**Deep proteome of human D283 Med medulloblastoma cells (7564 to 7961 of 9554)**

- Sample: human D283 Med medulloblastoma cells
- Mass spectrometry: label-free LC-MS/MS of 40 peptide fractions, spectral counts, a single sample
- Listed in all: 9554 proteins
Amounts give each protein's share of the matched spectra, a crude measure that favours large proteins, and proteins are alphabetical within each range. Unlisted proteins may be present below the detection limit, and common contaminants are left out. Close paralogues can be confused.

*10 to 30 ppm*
- AAGAB
- ACTMAP
- ACVR2B
- ACYP1
- AFF1
- AFG1L
- ALAD
- ALDH1A1
- ALKBH7
- ALX1
- AMER1
- AMPH
- ANKRD13B
- ANO2
- AP4S1
- APEX2
- APLF
- APOBEC3F
- ARL4D
- ARL5B
- ARMCX2
- ARSI
- ASB7
- ATG4A
- ATP8B2
- ATXN7L3
- B2M
- B4GALT5
- BACE2
- BAG1
- BBS9
- BCL10
- BEND4
- BLZF1
- BMAL1
- BMP1
- BORCS7
- BORCS8
- BTBD1
- C2orf42
- C3orf33
- CA14
- CADM3
- CASP9
- CCDC50
- CCN2
- CD9
- CDC25B
- CEP41
- CEP57L1
- CEP89
- CERCAM
- CERS1
- CFAP298
- CFDP1
- CHKB
- CHMP2A
- CIBAR1
- CLTB
- CLVS1
- CMPK2
- COBL
- COL6A1
- CORO2A
- CP
- CPTP
- CRMP1
- CTSH
- CYGB
- CYP39A1
- CYTH2
- DCAF15
- DCAF5
- DCLRE1A
- DCUN1D3
- DEF8
- DENND1B
- DHX32
- DIRAS1
- DNAJB14
- DNAJC30
- DOK1
- DPCD
- DPH6
- DPH7
- DTX2
- E2F1
- EAF1
- EEIG2
- EFCAB7
- EFS
- EIF4E3
- EIF4EBP2
- ELFN1
- EMC4
- EPB41L4A
- EVI5
- EXPH5
- FAM117A
- FAM151A
- FAM171B
- FAM200C
- FAM53B
- FAM83H
- FASTK
- FBXL3
- FBXL8
- FBXO21
- FBXO4
- FBXW4
- FCF1
- FGFR1
- FGFR1OP2
- FIS1
- FLRT3
- FOXA1
- FOXJ3
- FRA10AC1
- FRMPD1
- FUZ
- FZD3
- GALNT13
- GARNL3
- GDF11
- GDPD5
- GET1
- GINS2
- GLS2
- GPANK1
- GPATCH2L
- GPNMB
- GPR107
- GPRC5A
- GRM8
- GRTP1
- GSDME
- H1-6
- HAL
- HDX
- HEBP1
- HEBP2
- HELQ
- HEXD
- HEY1
- HGSNAT
- HINFP
- HOXC9
- HSBP1
- HSPA1L
- HSPBAP1
- IMPACT
- INPP1
- INTU
- IPP
- IRF2
- ISCA1
- JMJD8
- JUNB
- KCNQ5
- KCTD5
- KLF10
- KLHDC8A
- KMT5A
- LARP6
- LDLRAP1
- LGALS3
- LHX2
- LIAS
- LINGO1
- LIPT1
- LMLN
- LRFN3
- LRP10
- LRRN1
- LSAMP
- LYRM7
- LZTFL1
- LZTS3
- MACIR
- MAPDA
- MAX
- MBD5
- MBOAT1
- MCF2L2
- MCUR1
- MDM1
- MED21
- METTL25
- MGMT
- MIGA2
- MINDY3
- MPC2
- MPPE1
- MSMO1
- MSRB3
- MTERF2
- MTFR1L
- MTHFS
- MTIF3
- MTRFR
- MZF1
- NAT1
- NCBP2
- NDOR1
- NDUFC2-KCTD14/NDUFC2
- NEMP1
- NEO1
- NFASC
- NINL
- NOPCHAP1
- NPR1
- NPW
- NR2E1
- NR4A3
- NRP2
- NTRK1
- NUAK2
- NUDT8
- OIP5
- OSBP2
- OTUD5
- PALB2
- PANK2
- PAQR9
- PARP3
- PARVA
- PCGF5
- PDE1C
- PDE4B
- PDLIM4
- PEDS1
- PER3
- PEX11A
- PEX26
- PICK1
- PIGX
- PIK3CD
- PIP4P1
- PLA2G15
- PLAGL2
- PLCB2
- PLCXD1
- PLD6
- PLXNA2
- POC1A
- POLR2D
- POLR2J
- PPP2R3B
- PRADC1
- PRKCD
- PRKCE
- PSMB7
- PSRC1
- PTPN4
- PTPRZ1
- PYGO2
- Q6ZSR9 – Uncharacterized protein FLJ45252
- RAB40C
- RAB43
- RAB6B
- RAD51AP1
- RAD9A
- RANGRF
- REST
- RHBDL3
- RHEB
- RITA1
- RNF8
- ROMO1
- RPE65
- RPL36AL
- RRAGD
- RTL6
- RTN2
- RXYLT1
- SAC3D1
- SBNO2
- SCN5A
- SEC22A
- SELENOO
- SFXN5
- SGK1
- SGMS1
- SGSM3
- SH2B2
- SH3RF1
- SIPA1
- SKI
- SKIL
- SKP1
- SLC25A28
- SLC25A38
- SLC25A42
- SLC29A3
- SLC29A4
- SLC34A2
- SLF2
- SMUG1
- SNAP25
- SNAPC3
- SNRNP27
- SNRNP35
- SNX24
- SP110
- SP4
- SPIDR
- SPIN2A/SPIN2B
- ST6GAL1
- ST6GALNAC4
- STAMBPL1
- STARD3NL
- STK10
- STK25
- STS
- SULF1
- SUSD5
- SYNPO
- SYT17
- TAF12
- TAF1D
- TASP1
- TBC1D14
- TCTN1
- TCTN2
- TEC
- TES
- TGIF1
- THBS3
- TIMM22
- TLR3
- TMEM127
- TMEM132E
- TMEM181
- TMEM184C
- TMEM185B
- TMEM223
- TMEM63A
- TNFRSF10B
- TNKS2
- TOM1L1
- TOM1L2
- TRAF3IP1
- TRAPPC5
- TRIM46
- TRIM62
- TRMT12
- TSC22D4
- TSNARE1
- TSPAN3
- TSPAN33
- TUBD1
- TULP3
- UBE2A
- UBE2E1
- UBXN2B
- UBXN8
- UNG
- USF1
- USPL1
- VSX2
- WDR53
- WWC3
- WWP2
- YOD1
- ZBTB37
- ZC3H12A
- ZDHHC21
- ZFP14
- ZMAT4
- ZMYM5
- ZNF134
- ZNF205
- ZNF213
- ZNF234
- ZNF277
- ZNF322
- ZNF337
- ZNF34
- ZNF354B
- ZNF391
- ZNF417
- ZNF485
- ZNF529
- ZNF561
- ZNF566
- ZNF593
- ZNF614
- ZNF624
- ZNF670
- ZNF697
- ZNF703
- ZNF708
- ZNF775
- ZNF841
- ZSCAN18
- ZSCAN5A
- ZSWIM1
- ZSWIM6